# Candida albicans orf19.9569, Mitochondrial 54S ribosomal protein YmL47 [A0A1D8PG94]

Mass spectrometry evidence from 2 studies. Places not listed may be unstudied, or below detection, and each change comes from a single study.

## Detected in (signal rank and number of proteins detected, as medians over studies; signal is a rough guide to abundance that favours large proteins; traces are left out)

- cultured cells; no. 1300 of 3300 (1 study)
- bone marrow-derived macrophages (Mus musculus with Candida albicans); no. 5500 of 9300 (1 study)

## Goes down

- Candida albicans SC5314 cells | Lee medium vs YNB minimal medium | 2.3× (n=4)